CDC37, Cell division cycle 37, Chlorocebus sabaeus

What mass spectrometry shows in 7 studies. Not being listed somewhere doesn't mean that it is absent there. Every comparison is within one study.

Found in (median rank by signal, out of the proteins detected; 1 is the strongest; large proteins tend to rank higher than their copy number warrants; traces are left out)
* Vero E6 cells: rank 250 of 5100 (2 studies, 140 to 370)
* COS-7 cells: rank 370 of 7900 (1 study)
* Vero E6 cells (Chlorocebus sabaeus with Severe acute respiratory syndrome coronavirus 2): rank 350 of 2900 (6 studies, 150 to 510)